Title: Abcd4 (ATP binding cassette subfamily D member 4) in Rattus norvegicus

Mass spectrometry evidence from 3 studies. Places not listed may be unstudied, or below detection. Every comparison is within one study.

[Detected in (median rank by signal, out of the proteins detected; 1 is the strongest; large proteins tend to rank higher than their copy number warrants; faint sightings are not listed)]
  glomerulus | no. 3000 of 6200 (1 study)
  bone marrow mesenchymal stromal cells | no. 4100 of 7300 (1 study)

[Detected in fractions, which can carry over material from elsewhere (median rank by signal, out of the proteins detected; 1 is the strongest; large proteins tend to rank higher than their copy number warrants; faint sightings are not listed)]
  L6 myoblasts, membranes | no. 1700 of 6200 (1 study)

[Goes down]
  membrane-enriched fraction of rat L6 myoblast cell line differentiated into myotubes | 7-day myotubes vs undifferentiated myoblasts | 1.7× (n=3)

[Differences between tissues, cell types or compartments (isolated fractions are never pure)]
  Rattus norvegicus | tubules vs glomeruli, after ex vivo perifusion | 4× lower (n=3)